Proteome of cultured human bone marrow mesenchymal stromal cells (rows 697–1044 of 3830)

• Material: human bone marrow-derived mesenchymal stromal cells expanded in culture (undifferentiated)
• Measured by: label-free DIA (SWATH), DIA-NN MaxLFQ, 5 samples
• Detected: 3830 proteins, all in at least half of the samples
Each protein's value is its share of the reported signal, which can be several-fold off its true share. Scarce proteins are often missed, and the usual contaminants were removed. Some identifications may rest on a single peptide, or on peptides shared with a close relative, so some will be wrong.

| rank | symbol | name | amount (ppm) | detected in |
| --- | --- | --- | --- | --- |
| 697 | BZW1 | eIF5-mimic protein 2 | 280 | 5/5 |
| 698 | IKBIP | Inhibitor of nuclear factor kappa-B kinase-interacting protein | 280 | 5/5 |
| 699 | PLCH1 | 1-phosphatidylinositol 4,5-bisphosphate phosphodiesterase eta-1 | 280 | 5/5 |
| 700 | LAP3 | Cytosol aminopeptidase | 280 | 5/5 |
| 701 | PDHB | Pyruvate dehydrogenase E1 component subunit beta, mitochondrial | 280 | 5/5 |
| 702 | PSMB3 | Proteasome subunit beta type-3 | 280 | 5/5 |
| 703 | CYB5R1 | NADH-cytochrome b5 reductase 1 | 280 | 5/5 |
| 704 | COL14A1 | Collagen alpha-1(XIV) chain | 280 | 5/5 |
| 705 | UGGT1 | UDP-glucose:glycoprotein glucosyltransferase 1 | 280 | 5/5 |
| 706 | ANKRD12 | Ankyrin repeat domain-containing protein 12 | 280 | 5/5 |
| 707 | CCT5 | T-complex protein 1 subunit epsilon | 280 | 5/5 |
| 708 | SERBP1 | SERPINE1 mRNA-binding protein 1 | 280 | 5/5 |
| 709 | PSMC3 | 26S proteasome regulatory subunit 6A | 280 | 5/5 |
| 710 | SNRNP70 | U1 small nuclear ribonucleoprotein 70 kDa | 270 | 5/5 |
| 711 | SLC25A11 | Mitochondrial 2-oxoglutarate/malate carrier protein | 270 | 5/5 |
| 712 | COLGALT1 | Procollagen galactosyltransferase 1 | 270 | 5/5 |
| 713 | ALDH9A1 | 4-trimethylaminobutyraldehyde dehydrogenase | 270 | 5/5 |
| 714 | VCAM1 | Vascular cell adhesion protein 1 | 270 | 5/5 |
| 715 | MTDH | Protein LYRIC | 270 | 5/5 |
| 716 | IMPDH2 | Inosine-5'-monophosphate dehydrogenase 2 | 270 | 5/5 |
| 717 | DYNLL1 | Dynein light chain 1, cytoplasmic | 270 | 5/5 |
| 718 | ADH5 | Alcohol dehydrogenase class-3 | 270 | 5/5 |
| 719 | PFKP | ATP-dependent 6-phosphofructokinase, platelet type | 270 | 5/5 |
| 720 | VKORC1 | Vitamin K epoxide reductase complex subunit 1 | 270 | 5/5 |
| 721 | LMNB1 | Lamin-B1 | 270 | 5/5 |
| 722 | STT3B | Dolichyl-diphosphooligosaccharide--protein glycosyltransferase subunit STT3B | 270 | 5/5 |
| 723 | PRKAR2A | cAMP-dependent protein kinase type II-alpha regulatory subunit | 270 | 5/5 |
| 724 | BASP1 | Brain acid soluble protein 1 | 270 | 5/5 |
| 725 | NIPSNAP3A | Protein NipSnap homolog 3A | 270 | 5/5 |
| 726 | SRSF2 | Serine/arginine-rich splicing factor 2 | 270 | 5/5 |
| 727 | MAP1A | Microtubule-associated protein 1A | 260 | 5/5 |
| 728 | TOMM22 | Mitochondrial import receptor subunit TOM22 homolog | 260 | 5/5 |
| 729 | TIMP3 | Metalloproteinase inhibitor 3 | 260 | 5/5 |
| 730 | ACLY | ATP-citrate synthase | 260 | 5/5 |
| 731 | LRPPRC | Leucine-rich PPR motif-containing protein, mitochondrial | 260 | 5/5 |
| 732 | HSD17B4 | Peroxisomal multifunctional enzyme type 2 | 260 | 5/5 |
| 733 | CTNNB1 | Catenin beta-1 | 260 | 5/5 |
| 734 | RER1 | Protein RER1 | 260 | 5/5 |
| 735 | CACNA2D1 | Voltage-dependent calcium channel subunit alpha-2/delta-1 | 260 | 5/5 |
| 736 | PGD | 6-phosphogluconate dehydrogenase, decarboxylating | 260 | 5/5 |
| 737 | RECK | Reversion-inducing cysteine-rich protein with Kazal motifs | 260 | 5/5 |
| 738 | AARS1 | Alanine--tRNA ligase, cytoplasmic | 260 | 5/5 |
| 739 | SET | Protein SET | 260 | 5/5 |
| 740 | USO1 | General vesicular transport factor p115 | 260 | 5/5 |
| 741 | MXRA7 | Matrix-remodeling-associated protein 7 | 260 | 5/5 |
| 742 | FBLN1 | Fibulin-1 | 260 | 5/5 |
| 743 | DDX3X | ATP-dependent RNA helicase DDX3X | 260 | 5/5 |
| 744 | MTMR6 | Phosphatidylinositol-3,5-bisphosphate 3-phosphatase MTMR6 | 250 | 5/5 |
| 745 | SLC44A2 | Choline transporter-like protein 2 | 250 | 5/5 |
| 746 | MEST | Mesoderm-specific transcript homolog protein | 250 | 5/5 |
| 747 | AGA | N(4)-(beta-N-acetylglucosaminyl)-L-asparaginase | 250 | 5/5 |
| 748 | PSMD2 | 26S proteasome non-ATPase regulatory subunit 2 | 250 | 5/5 |
| 749 | DDX17 | Probable ATP-dependent RNA helicase DDX17 | 250 | 5/5 |
| 750 | CAPN1 | Calpain-1 catalytic subunit | 250 | 5/5 |
| 751 | LRPAP1 | Alpha-2-macroglobulin receptor-associated protein | 250 | 5/5 |
| 752 | HNRNPAB | Heterogeneous nuclear ribonucleoprotein A/B | 250 | 5/5 |
| 753 | NDUFA4 | Cytochrome c oxidase subunit NDUFA4 | 250 | 5/5 |
| 754 | UQCRC1 | Cytochrome b-c1 complex subunit 1, mitochondrial | 250 | 5/5 |
| 755 | ARHGAP1 | Rho GTPase-activating protein 1 | 250 | 5/5 |
| 756 | SLC25A24 | Mitochondrial adenyl nucleotide antiporter SLC25A24 | 250 | 5/5 |
| 757 | PSMD13 | 26S proteasome non-ATPase regulatory subunit 13 | 250 | 5/5 |
| 758 | CHCHD3 | MICOS complex subunit MIC19 | 250 | 5/5 |
| 759 | AP2A2 | AP-2 complex subunit alpha-2 | 250 | 5/5 |
| 760 | TMEM119 | Transmembrane protein 119 | 250 | 5/5 |
| 761 | HNRNPA0 | Heterogeneous nuclear ribonucleoprotein A0 | 250 | 5/5 |
| 762 | PSMD11 | 26S proteasome non-ATPase regulatory subunit 11 | 250 | 5/5 |
| 763 | DYNC1I2 | Cytoplasmic dynein 1 intermediate chain 2 | 250 | 5/5 |
| 764 | RRAS2 | Ras-related protein R-Ras2 | 250 | 5/5 |
| 765 | PSMD14 | 26S proteasome non-ATPase regulatory subunit 14 | 250 | 5/5 |
| 766 | RSU1 | Ras suppressor protein 1 | 250 | 5/5 |
| 767 | ATAD1 | Outer mitochondrial transmembrane helix translocase | 250 | 5/5 |
| 768 | MESD | LRP chaperone MESD | 250 | 5/5 |
| 769 | RAB13 | Ras-related protein Rab-13 | 250 | 5/5 |
| 770 | TFRC | Transferrin receptor protein 1 | 250 | 5/5 |
| 771 | CAT | Catalase | 250 | 5/5 |
| 772 | EIF3A | Eukaryotic translation initiation factor 3 subunit A | 250 | 5/5 |
| 773 | ACOT9 | Acyl-coenzyme A thioesterase 9, mitochondrial | 250 | 5/5 |
| 774 | USP5 | Ubiquitin carboxyl-terminal hydrolase 5 | 250 | 5/5 |
| 775 | YBX3 | Y-box-binding protein 3 | 250 | 5/5 |
| 776 | TXN | Thioredoxin | 250 | 5/5 |
| 777 | CTBP1 | C-terminal-binding protein 1 | 250 | 5/5 |
| 778 | CARS1 | Cysteine--tRNA ligase, cytoplasmic | 250 | 5/5 |
| 779 | TRAM1 | Translocating chain-associated membrane protein 1 | 250 | 5/5 |
| 780 | PPP1R12A | Protein phosphatase 1 regulatory subunit 12A | 240 | 5/5 |
| 781 | DAB2 | Disabled homolog 2 | 240 | 5/5 |
| 782 | GET3 | ATPase GET3 | 240 | 5/5 |
| 783 | FUS | RNA-binding protein FUS | 240 | 5/5 |
| 784 | SNRPE | Small nuclear ribonucleoprotein E | 240 | 5/5 |
| 785 | RAI14 | Ankycorbin | 240 | 5/5 |
| 786 | RAB5A | Ras-related protein Rab-5A | 240 | 5/5 |
| 787 | RPL36 | Large ribosomal subunit protein eL36 | 240 | 5/5 |
| 788 | ERLIN2 | Erlin-2 | 240 | 5/5 |
| 789 | GCC2 | GRIP and coiled-coil domain-containing protein 2 | 240 | 4/5 |
| 790 | FAM114A1 | Protein NOXP20 | 240 | 5/5 |
| 791 | CRIP2 | Cysteine-rich protein 2 | 240 | 5/5 |
| 792 | DDX5 | Probable ATP-dependent RNA helicase DDX5 | 240 | 5/5 |
| 793 | IVD | Isovaleryl-CoA dehydrogenase, mitochondrial | 240 | 5/5 |
| 794 | SF3B3 | Splicing factor 3B subunit 3 | 240 | 5/5 |
| 795 | GALNT2 | Polypeptide N-acetylgalactosaminyltransferase 2 | 240 | 5/5 |
| 796 | NAPA | Alpha-soluble NSF attachment protein | 240 | 5/5 |
| 797 | EIF5A | Eukaryotic translation initiation factor 5A-1 | 240 | 5/5 |
| 798 | HNRNPF | Heterogeneous nuclear ribonucleoprotein F | 240 | 5/5 |
| 799 | SDHA | Succinate dehydrogenase [ubiquinone] flavoprotein subunit, mitochondrial | 240 | 5/5 |
| 800 | CD151 | CD151 antigen | 240 | 5/5 |
| 801 | MCU | Calcium uniporter protein, mitochondrial | 240 | 5/5 |
| 802 | DDAH2 | Putative hydrolase DDAH2 | 240 | 5/5 |
| 803 | IQGAP2 | Ras GTPase-activating-like protein IQGAP2 | 240 | 4/5 |
| 804 | MPRIP | Myosin phosphatase Rho-interacting protein | 240 | 5/5 |
| 805 | ANP32B | Acidic leucine-rich nuclear phosphoprotein 32 family member B | 240 | 5/5 |
| 806 | SUCLA2 | Succinate--CoA ligase [ADP-forming] subunit beta, mitochondrial | 240 | 5/5 |
| 807 | PSMC4 | 26S proteasome regulatory subunit 6B | 230 | 5/5 |
| 808 | ATP6V0C | V-type proton ATPase 16 kDa proteolipid subunit c | 230 | 5/5 |
| 809 | TWF1 | Twinfilin-1 | 230 | 5/5 |
| 810 | EIF3B | Eukaryotic translation initiation factor 3 subunit B | 230 | 5/5 |
| 811 | ELOB | Elongin-B | 230 | 5/5 |
| 812 | TOMM70 | Mitochondrial import receptor subunit TOM70 | 230 | 5/5 |
| 813 | EWSR1 | RNA-binding protein EWS | 230 | 5/5 |
| 814 | EPB41L2 | Band 4.1-like protein 2 | 230 | 5/5 |
| 815 | PEA15 | Astrocytic phosphoprotein PEA-15 | 230 | 5/5 |
| 816 | ITGA5 | Integrin alpha-5 | 230 | 5/5 |
| 817 | PYGM | Glycogen phosphorylase, muscle form | 230 | 5/5 |
| 818 | NNT | NAD(P) transhydrogenase, mitochondrial | 230 | 5/5 |
| 819 | APOOL | MICOS complex subunit MIC27 | 230 | 5/5 |
| 820 | GNAI3 | Guanine nucleotide-binding protein G(i) subunit alpha-3 | 230 | 5/5 |
| 821 | MLEC | Malectin | 230 | 5/5 |
| 822 | HNRNPH3 | Heterogeneous nuclear ribonucleoprotein H3 | 230 | 5/5 |
| 823 | PAFAH1B2 | Platelet-activating factor acetylhydrolase IB subunit alpha2 | 230 | 5/5 |
| 824 | NEXN | Nexilin | 230 | 5/5 |
| 825 | TMPO | Lamina-associated polypeptide 2, isoform alpha | 230 | 5/5 |
| 826 | YARS1 | Tyrosine--tRNA ligase, cytoplasmic | 230 | 5/5 |
| 827 | CTNND1 | Catenin delta-1 | 230 | 5/5 |
| 828 | IDH3A | Isocitrate dehydrogenase [NAD] subunit alpha, mitochondrial | 230 | 5/5 |
| 829 | PSMB5 | Proteasome subunit beta type-5 | 230 | 5/5 |
| 830 | ATP6V0D1 | V-type proton ATPase subunit d 1 | 220 | 5/5 |
| 831 | RPS23 | Small ribosomal subunit protein uS12 | 220 | 5/5 |
| 832 | RARS1 | Arginine--tRNA ligase, cytoplasmic | 220 | 5/5 |
| 833 | RPLP0P6 | Putative ribosomal protein uL10-like | 220 | 4/5 |
| 834 | NEK7 | Serine/threonine-protein kinase Nek7 | 220 | 5/5 |
| 835 | SNTB2 | Beta-2-syntrophin | 220 | 5/5 |
| 836 | PRKDC | DNA-dependent protein kinase catalytic subunit | 220 | 5/5 |
| 837 | COPG1 | Coatomer subunit gamma-1 | 220 | 5/5 |
| 838 | UTRN | Utrophin | 220 | 5/5 |
| 839 | RPS15 | Small ribosomal subunit protein uS19 | 220 | 5/5 |
| 840 | SRM | Spermidine synthase | 220 | 5/5 |
| 841 | TMED7 | Transmembrane emp24 domain-containing protein 7 | 220 | 5/5 |
| 842 | TMX1 | Thioredoxin-related transmembrane protein 1 | 220 | 5/5 |
| 843 | FAP | Prolyl endopeptidase FAP | 220 | 5/5 |
| 844 | NDUFS1 | NADH-ubiquinone oxidoreductase 75 kDa subunit, mitochondrial | 220 | 5/5 |
| 845 | KRT19 | Keratin, type I cytoskeletal 19 | 220 | 5/5 |
| 846 | ATP5MJ | ATP synthase F(0) complex subunit j, mitochondrial | 220 | 5/5 |
| 847 | SEC24D | Protein transport protein Sec24D | 220 | 5/5 |
| 848 | PSME1 | Proteasome activator complex subunit 1 | 220 | 5/5 |
| 849 | HADH | Hydroxyacyl-coenzyme A dehydrogenase, mitochondrial | 220 | 5/5 |
| 850 | TOR1AIP1 | Torsin-1A-interacting protein 1 | 220 | 5/5 |
| 851 | RPL29 | Large ribosomal subunit protein eL29 | 220 | 4/5 |
| 852 | LOX | Protein-lysine 6-oxidase | 220 | 5/5 |
| 853 | EIF4H | Eukaryotic translation initiation factor 4H | 210 | 5/5 |
| 854 | CAPRIN1 | Caprin-1 | 210 | 5/5 |
| 855 | RPL26 | Large ribosomal subunit protein uL24 | 210 | 5/5 |
| 856 | POFUT2 | GDP-fucose protein O-fucosyltransferase 2 | 210 | 5/5 |
| 857 | EIF2S2 | Eukaryotic translation initiation factor 2 subunit 2 | 210 | 5/5 |
| 858 | CD9 | CD9 antigen | 210 | 5/5 |
| 859 | KIF5B | Kinesin-1 heavy chain | 210 | 5/5 |
| 860 | IPO5 | Importin-5 | 210 | 5/5 |
| 861 | TM9SF3 | Transmembrane 9 superfamily member 3 | 210 | 5/5 |
| 862 | DERL1 | Derlin-1 | 210 | 5/5 |
| 863 | COTL1 | Coactosin-like protein | 210 | 5/5 |
| 864 | TMED2 | Transmembrane emp24 domain-containing protein 2 | 210 | 5/5 |
| 865 | DDB1 | DNA damage-binding protein 1 | 210 | 5/5 |
| 866 | NEGR1 | Neuronal growth regulator 1 | 210 | 5/5 |
| 867 | PC | Pyruvate carboxylase, mitochondrial | 210 | 5/5 |
| 868 | ACTBL2 | Beta-actin-like protein 2 | 210 | 5/5 |
| 869 | ATP2B1 | Plasma membrane calcium-transporting ATPase 1 | 210 | 5/5 |
| 870 | TUBB3 | Tubulin beta-3 chain | 210 | 5/5 |
| 871 | SLC7A5 | Large neutral amino acids transporter small subunit 1 | 210 | 5/5 |
| 872 | CIRBP | Cold-inducible RNA-binding protein | 210 | 5/5 |
| 873 | LETM1 | Mitochondrial proton/calcium exchanger protein | 210 | 5/5 |
| 874 | MANF | Mesencephalic astrocyte-derived neurotrophic factor | 210 | 5/5 |
| 875 | PARVA | Alpha-parvin | 210 | 5/5 |
| 876 | OCIAD1 | OCIA domain-containing protein 1 | 210 | 5/5 |
| 877 | PFKL | ATP-dependent 6-phosphofructokinase, liver type | 210 | 5/5 |
| 878 | RAB35 | Ras-related protein Rab-35 | 210 | 5/5 |
| 879 | RAB1A | Ras-related protein Rab-1A | 210 | 5/5 |
| 880 | RUVBL2 | RuvB-like 2 | 210 | 5/5 |
| 881 | GPC1 | Glypican-1 | 210 | 5/5 |
| 882 | DYNC1LI2 | Cytoplasmic dynein 1 light intermediate chain 2 | 210 | 5/5 |
| 883 | SERPINE2 | Glia-derived nexin | 210 | 5/5 |
| 884 | PAWR | PRKC apoptosis WT1 regulator protein | 210 | 5/5 |
| 885 | RHOG | Rho-related GTP-binding protein RhoG | 210 | 5/5 |
| 886 | HINT2 | Adenosine 5'-monophosphoramidase HINT2 | 200 | 5/5 |
| 887 | FUCA2 | Plasma alpha-L-fucosidase | 200 | 5/5 |
| 888 | RDH10 | Retinol dehydrogenase 10 | 200 | 5/5 |
| 889 | PPA1 | Inorganic pyrophosphatase | 200 | 5/5 |
| 890 | DNAJB11 | DnaJ homolog subfamily B member 11 | 200 | 5/5 |
| 891 | IGFBP7 | Insulin-like growth factor-binding protein 7 | 200 | 5/5 |
| 892 | G3BP1 | Ras GTPase-activating protein-binding protein 1 | 200 | 5/5 |
| 893 | IARS2 | Isoleucine--tRNA ligase, mitochondrial | 200 | 5/5 |
| 894 | PML | Protein PML | 200 | 5/5 |
| 895 | RAB18 | Ras-related protein Rab-18 | 200 | 5/5 |
| 896 | KTN1 | Kinectin | 200 | 5/5 |
| 897 | GJA1 | Gap junction alpha-1 protein | 200 | 5/5 |
| 898 | KANK2 | KN motif and ankyrin repeat domain-containing protein 2 | 200 | 5/5 |
| 899 | COL5A2 | Collagen alpha-2(V) chain | 200 | 5/5 |
| 900 | GLIPR2 | Golgi-associated plant pathogenesis-related protein 1 | 200 | 5/5 |
| 901 | GSTO1 | Glutathione S-transferase omega-1 | 200 | 5/5 |
| 902 | RUVBL1 | RuvB-like 1 | 200 | 5/5 |
| 903 | ITGB5 | Integrin beta-5 | 200 | 5/5 |
| 904 | EIF4G1 | Eukaryotic translation initiation factor 4 gamma 1 | 200 | 5/5 |
| 905 | MAN2B1 | Lysosomal alpha-mannosidase | 200 | 5/5 |
| 906 | LONP1 | Lon protease homolog, mitochondrial | 200 | 5/5 |
| 907 | KARS1 | Lysine--tRNA ligase | 200 | 5/5 |
| 908 | NCEH1 | Neutral cholesterol ester hydrolase 1 | 200 | 5/5 |
| 909 | PSMD5 | 26S proteasome non-ATPase regulatory subunit 5 | 200 | 5/5 |
| 910 | MAT2A | S-adenosylmethionine synthase isoform type-2 | 200 | 5/5 |
| 911 | VPS29 | Vacuolar protein sorting-associated protein 29 | 200 | 5/5 |
| 912 | DDX6 | Probable ATP-dependent RNA helicase DDX6 | 200 | 5/5 |
| 913 | NUP155 | Nuclear pore complex protein Nup155 | 200 | 5/5 |
| 914 | ZMPSTE24 | CAAX prenyl protease 1 homolog | 200 | 5/5 |
| 915 | ALYREF | THO complex subunit 4 | 200 | 5/5 |
| 916 | FKBP3 | Peptidyl-prolyl cis-trans isomerase FKBP3 | 200 | 5/5 |
| 917 | SRI | Sorcin | 200 | 5/5 |
| 918 | TMEM33 | Transmembrane protein 33 | 200 | 5/5 |
| 919 | SNU13 | NHP2-like protein 1 | 200 | 5/5 |
| 920 | COX5B | Cytochrome c oxidase subunit 5B, mitochondrial | 200 | 5/5 |
| 921 | GPX1 | Glutathione peroxidase 1 | 200 | 5/5 |
| 922 | ARPC1A | Actin-related protein 2/3 complex subunit 1A | 190 | 5/5 |
| 923 | PPA2 | Inorganic pyrophosphatase 2, mitochondrial | 190 | 5/5 |
| 924 | PSMD3 | 26S proteasome non-ATPase regulatory subunit 3 | 190 | 5/5 |
| 925 | GLO1 | Lactoylglutathione lyase | 190 | 5/5 |
| 926 | EMILIN1 | EMILIN-1 | 190 | 5/5 |
| 927 | STOML2 | Stomatin-like protein 2, mitochondrial | 190 | 5/5 |
| 928 | EEA1 | Early endosome antigen 1 | 190 | 5/5 |
| 929 | VARS1 | Valine--tRNA ligase | 190 | 5/5 |
| 930 | AK1 | Adenylate kinase isoenzyme 1 | 190 | 5/5 |
| 931 | MAGT1 | Dolichyl-diphosphooligosaccharide--protein glycosyltransferase subunit MAGT1 | 190 | 5/5 |
| 932 | XPOT | Exportin-T | 190 | 5/5 |
| 933 | PRPF19 | Pre-mRNA-processing factor 19 | 190 | 5/5 |
| 934 | TMED5 | Transmembrane emp24 domain-containing protein 5 | 190 | 5/5 |
| 935 | COPE | Coatomer subunit epsilon | 190 | 5/5 |
| 936 | PPP3CA | Protein phosphatase 3 catalytic subunit alpha | 190 | 5/5 |
| 937 | LARS1 | Leucine--tRNA ligase, cytoplasmic | 190 | 5/5 |
| 938 | CCDC80 | Coiled-coil domain-containing protein 80 | 190 | 5/5 |
| 939 | NANS | N-acetylneuraminate-9-phosphate synthase | 190 | 5/5 |
| 940 | UCHL1 | Ubiquitin carboxyl-terminal hydrolase isozyme L1 | 190 | 5/5 |
| 941 | RTRAF | RNA transcription, translation and transport factor protein | 190 | 5/5 |
| 942 | ASNS | Asparagine synthetase [glutamine-hydrolyzing] | 190 | 5/5 |
| 943 | RAB21 | Ras-related protein Rab-21 | 190 | 5/5 |
| 944 | REEP5 | Receptor expression-enhancing protein 5 | 190 | 5/5 |
| 945 | LGALS3BP | Galectin-3-binding protein | 190 | 5/5 |
| 946 | CSRP2 | Cysteine and glycine-rich protein 2 | 190 | 5/5 |
| 947 | ATIC | Bifunctional purine biosynthesis protein ATIC | 190 | 5/5 |
| 948 | SYNPO2 | Synaptopodin-2 | 190 | 5/5 |
| 949 | DLAT | Dihydrolipoyllysine-residue acetyltransferase component of pyruvate dehydrogenase complex, mitochondrial | 190 | 5/5 |
| 950 | PSMD1 | 26S proteasome non-ATPase regulatory subunit 1 | 190 | 5/5 |
| 951 | NME1 | Nucleoside diphosphate kinase A | 190 | 5/5 |
| 952 | DHRS7 | Dehydrogenase/reductase SDR family member 7 | 190 | 5/5 |
| 953 | EIF3F | Eukaryotic translation initiation factor 3 subunit F | 190 | 5/5 |
| 954 | PSMC1 | 26S proteasome regulatory subunit 4 | 190 | 5/5 |
| 955 | PA2G4 | Proliferation-associated protein 2G4 | 180 | 5/5 |
| 956 | STING1 | Stimulator of interferon genes protein | 180 | 5/5 |
| 957 | PDCD6IP | Programmed cell death 6-interacting protein | 180 | 5/5 |
| 958 | GRPEL1 | GrpE protein homolog 1, mitochondrial | 180 | 5/5 |
| 959 | GPD2 | Glycerol-3-phosphate dehydrogenase, mitochondrial | 180 | 5/5 |
| 960 | MTHFD1L | Monofunctional C1-tetrahydrofolate synthase, mitochondrial | 180 | 5/5 |
| 961 | DIABLO | Diablo IAP-binding mitochondrial protein | 180 | 5/5 |
| 962 | ANXA4 | Annexin A4 | 180 | 5/5 |
| 963 | OGDH | 2-oxoglutarate dehydrogenase complex component E1 | 180 | 5/5 |
| 964 | H1-0 | Histone H1.0 | 180 | 5/5 |
| 965 | APRT | Adenine phosphoribosyltransferase | 180 | 5/5 |
| 966 | SACM1L | Phosphatidylinositol-3-phosphatase SAC1 | 180 | 5/5 |
| 967 | VASP | Vasodilator-stimulated phosphoprotein | 180 | 5/5 |
| 968 | SRPRB | Signal recognition particle receptor subunit beta | 180 | 5/5 |
| 969 | MTCH1 | Mitochondrial carrier homolog 1 | 180 | 5/5 |
| 970 | FUBP3 | Far upstream element-binding protein 3 | 180 | 5/5 |
| 971 | STIM1 | Stromal interaction molecule 1 | 180 | 5/5 |
| 972 | PURA | Transcriptional activator protein Pur-alpha | 180 | 5/5 |
| 973 | GSTK1 | Glutathione S-transferase kappa 1 | 180 | 5/5 |
| 974 | LSM3 | U6 snRNA-associated Sm-like protein LSm3 | 180 | 5/5 |
| 975 | HAS1 | Hyaluronan synthase 1 | 180 | 5/5 |
| 976 | FAF2 | FAS-associated factor 2 | 180 | 5/5 |
| 977 | IDH1 | Isocitrate dehydrogenase [NADP] cytoplasmic | 180 | 5/5 |
| 978 | LIMS1 | LIM and senescent cell antigen-like-containing domain protein 1 | 180 | 5/5 |
| 979 | SORBS3 | Vinexin | 180 | 5/5 |
| 980 | SMPD1 | Sphingomyelin phosphodiesterase | 180 | 5/5 |
| 981 | PGLS | 6-phosphogluconolactonase | 180 | 5/5 |
| 982 | TPT1 | Translationally-controlled tumor protein | 180 | 5/5 |
| 983 | GFPT1 | Glutamine--fructose-6-phosphate aminotransferase [isomerizing] 1 | 180 | 5/5 |
| 984 | AKR7A2 | Aflatoxin B1 aldehyde reductase member 2 | 180 | 5/5 |
| 985 | CALHM5 | Calcium homeostasis modulator protein 5 | 180 | 5/5 |
| 986 | MBOAT7 | Membrane-bound acylglycerophosphatidylinositol O-acyltransferase MBOAT7 | 180 | 5/5 |
| 987 | TUBA4A | Tubulin alpha-4A chain | 180 | 5/5 |
| 988 | AIFM1 | Apoptosis-inducing factor 1, mitochondrial | 180 | 5/5 |
| 989 | ISLR | Immunoglobulin superfamily containing leucine-rich repeat protein | 180 | 5/5 |
| 990 | NDUFB11 | NADH dehydrogenase [ubiquinone] 1 beta subcomplex subunit 11, mitochondrial | 180 | 5/5 |
| 991 | PON2 | Serum paraoxonase/arylesterase 2 | 170 | 5/5 |
| 992 | MYO1D | Unconventional myosin-Id | 170 | 5/5 |
| 993 | NAGLU | Alpha-N-acetylglucosaminidase | 170 | 5/5 |
| 994 | ALDH4A1 | Delta-1-pyrroline-5-carboxylate dehydrogenase, mitochondrial | 170 | 5/5 |
| 995 | ATP5MK | ATP synthase F(0) complex subunit k, mitochondrial | 170 | 5/5 |
| 996 | GYG1 | Glycogenin-1 | 170 | 5/5 |
| 997 | RAB1B | Ras-related protein Rab-1B | 170 | 5/5 |
| 998 | HLA-B | HLA class I histocompatibility antigen, B alpha chain | 170 | 5/5 |
| 999 | TXNL1 | Thioredoxin-like protein 1 | 170 | 5/5 |
| 1000 | CSE1L | Exportin-2 | 170 | 5/5 |
| 1001 | GNB1 | Guanine nucleotide-binding protein G(I)/G(S)/G(T) subunit beta-1 | 170 | 5/5 |
| 1002 | TMEM167A | Protein kish-A | 170 | 5/5 |
| 1003 | RALA | Ras-related protein Ral-A | 170 | 5/5 |
| 1004 | CDK5RAP3 | CDK5 regulatory subunit-associated protein 3 | 170 | 5/5 |
| 1005 | RDX | Radixin | 170 | 5/5 |
| 1006 | CYB5A | Cytochrome b5 | 170 | 5/5 |
| 1007 | XPO1 | Exportin-1 | 170 | 5/5 |
| 1008 | SAMM50 | Sorting and assembly machinery component 50 homolog | 170 | 5/5 |
| 1009 | CNIH4 | Protein cornichon homolog 4 | 170 | 5/5 |
| 1010 | CERCAM | Inactive glycosyltransferase 25 family member 3 | 170 | 5/5 |
| 1011 | PTK7 | Inactive tyrosine-protein kinase 7 | 170 | 5/5 |
| 1012 | RALYL | RNA-binding Raly-like protein | 170 | 3/5 |
| 1013 | PUF60 | Poly(U)-binding-splicing factor PUF60 | 170 | 5/5 |
| 1014 | GSR | Glutathione reductase, mitochondrial | 170 | 5/5 |
| 1015 | PSMD12 | 26S proteasome non-ATPase regulatory subunit 12 | 170 | 5/5 |
| 1016 | PSMC5 | 26S proteasome regulatory subunit 8 | 170 | 5/5 |
| 1017 | RMDN1 | Regulator of microtubule dynamics protein 1 | 170 | 5/5 |
| 1018 | NCLN | BOS complex subunit NCLN | 170 | 5/5 |
| 1019 | SCAMP4 | Secretory carrier-associated membrane protein 4 | 170 | 5/5 |
| 1020 | SUCLG2 | Succinate--CoA ligase [GDP-forming] subunit beta, mitochondrial | 170 | 5/5 |
| 1021 | NME2 | Nucleoside diphosphate kinase B | 170 | 5/5 |
| 1022 | LIPA | Lysosomal acid lipase/cholesteryl ester hydrolase | 170 | 5/5 |
| 1023 | SKP1 | S-phase kinase-associated protein 1 | 170 | 5/5 |
| 1024 | P3H3 | Prolyl 3-hydroxylase 3 | 170 | 5/5 |
| 1025 | CEMIP | Cell migration-inducing and hyaluronan-binding protein | 170 | 5/5 |
| 1026 | NDUFA13 | NADH dehydrogenase [ubiquinone] 1 alpha subcomplex subunit 13 | 170 | 5/5 |
| 1027 | GGH | Gamma-glutamyl hydrolase | 170 | 5/5 |
| 1028 | RPS17 | Small ribosomal subunit protein eS17 | 170 | 5/5 |
| 1029 | NIPSNAP2 | Protein NipSnap homolog 2 | 170 | 5/5 |
| 1030 | PRNP | Major prion protein | 170 | 5/5 |
| 1031 | ACOT7 | Cytosolic acyl coenzyme A thioester hydrolase | 170 | 5/5 |
| 1032 | PRKAR1A | cAMP-dependent protein kinase type I-alpha regulatory subunit | 160 | 5/5 |
| 1033 | ATP6V1A | V-type proton ATPase catalytic subunit A | 160 | 5/5 |
| 1034 | GUSB | Beta-glucuronidase | 160 | 5/5 |
| 1035 | RANBP1 | Ran-specific GTPase-activating protein | 160 | 5/5 |
| 1036 | PRSS23 | Serine protease 23 | 160 | 4/5 |
| 1037 | TRAP1 | Heat shock protein 75 kDa, mitochondrial | 160 | 5/5 |
| 1038 | MTHFD2 | Bifunctional methylenetetrahydrofolate dehydrogenase/cyclohydrolase, mitochondrial | 160 | 5/5 |
| 1039 | VAMP5 | Vesicle-associated membrane protein 5 | 160 | 5/5 |
| 1040 | PFDN1 | Prefoldin subunit 1 | 160 | 4/5 |
| 1041 | GM2A | Ganglioside GM2 activator | 160 | 5/5 |
| 1042 | NDUFS3 | NADH dehydrogenase [ubiquinone] iron-sulfur protein 3, mitochondrial | 160 | 5/5 |
| 1043 | GLG1 | Golgi apparatus protein 1 | 160 | 5/5 |
| 1044 | HNRNPH2 | Heterogeneous nuclear ribonucleoprotein H2 | 160 | 5/5 |